# Mus musculus Bone morphogenetic protein 8B (Bmp8b)

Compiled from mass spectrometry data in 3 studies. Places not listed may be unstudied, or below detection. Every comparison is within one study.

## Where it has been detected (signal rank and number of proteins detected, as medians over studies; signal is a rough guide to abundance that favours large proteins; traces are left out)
  MH22a cells [rank 3100 of 6300 (1 study)]
  Hepa 1-6 cells [rank 3900 of 7800 (1 study)]
  brown adipose tissue [rank 4500 of 7900 (1 study)]